Os05g0353400, Importin beta 1, Oryza sativa

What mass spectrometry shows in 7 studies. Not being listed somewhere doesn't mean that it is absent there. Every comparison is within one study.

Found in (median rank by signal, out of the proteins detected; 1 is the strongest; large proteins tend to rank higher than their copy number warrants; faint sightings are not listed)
* cultured cells  #480 of 1900 (1 study)
* shoot  #780 of 4300 (1 study)
* shoot (Oryza sativa with Rhizoctonia solani)  #810 of 4300 (1 study)
* seed  #1000 of 6000 (1 study)
* leaf  #1300 of 7500 (3 studies, 1100 to 2800)
* seedling  #980 of 4200 (1 study)

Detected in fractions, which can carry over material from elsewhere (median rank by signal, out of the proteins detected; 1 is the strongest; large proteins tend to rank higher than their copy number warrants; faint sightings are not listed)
* leaf sheath, plasma membrane  #300 of 1900 (1 study)
* leaf, plasma membrane  #480 of 2000 (1 study)
* shoot, extracellular vesicles (Oryza sativa with Rhizoctonia solani)  #760 of 3300 (1 study)
* shoot, extracellular vesicles  #840 of 3900 (1 study)